**DHH1, ATP-dependent RNA helicase DHH1 in Candida albicans**

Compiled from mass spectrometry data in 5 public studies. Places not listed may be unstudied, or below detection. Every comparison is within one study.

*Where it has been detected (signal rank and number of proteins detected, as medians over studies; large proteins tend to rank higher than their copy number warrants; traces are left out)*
cultured cells: #650 of 3600 (3 studies, 320 to 720)
bone marrow-derived macrophages (Mus musculus with Candida albicans): #1900 of 9300 (1 study)

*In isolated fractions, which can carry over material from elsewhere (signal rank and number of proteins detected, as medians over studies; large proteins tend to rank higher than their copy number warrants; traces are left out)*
cultured cells, mitochondria: #420 of 2000 (1 study)

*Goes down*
YNB-NAG vs YNB minimal medium [Candida albicans SC5314 cells]: 1.7× (n=4)
Lee medium vs YNB minimal medium [Candida albicans SC5314 cells]: 1.8× (n=4)